**Pseudomonas putida PP_3186 (Transcriptional activator, putative)**

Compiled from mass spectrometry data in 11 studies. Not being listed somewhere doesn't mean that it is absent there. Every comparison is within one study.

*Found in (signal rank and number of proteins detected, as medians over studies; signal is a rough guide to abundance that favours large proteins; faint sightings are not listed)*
* cultured cells; #1100 of 2000 (11 studies, middle half 820 to 1100)

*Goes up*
* Pseudomonas putida KT2440 wild-type strain cultures | acetate vs glucose as carbon source | 1.8x (n=3)
* Pseudomonas putida KT2440 engineered strain 2595 | 24 h vs 8 h in tubes | 1.6x (n=3)
* Pseudomonas putida KT2440 isoprenol-producing CRISPRi strains | CRISPRi of PP_0812, PP_0815 vs control strain | 3.2x (n=3)

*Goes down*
* Pseudomonas putida KT2440 wild-type cells carrying plasmid pTE518 | 0.5 g/L isoprenol vs glucose | 3.8x (n=2)
* Pseudomonas putida KT2440 wild-type cells carrying plasmid pTE518 | 1 g/L isoprenol vs glucose | 4.4x (n=2)
* Pseudomonas putida KT2440 wild-type cells carrying plasmid pTE518 | 2 g/L isoprenol vs glucose | 4.7x (n=2)
* Pseudomonas putida KT2440 CRISPRi strains engineered for isoprenol production | CRISPRi PP_0368+PP_0528+PP_0812 vs control strain | 1.9x (n=3)
* Pseudomonas putida KT2440 CRISPRi strains engineered for isoprenol production | CRISPRi PP_0751+PP_4191 vs control strain | 2.6x (n=3)
* Pseudomonas putida KT2440 CRISPRi strains engineered for isoprenol production | CRISPRi PP_0812+PP_0813 vs control strain | 1.9x (n=3)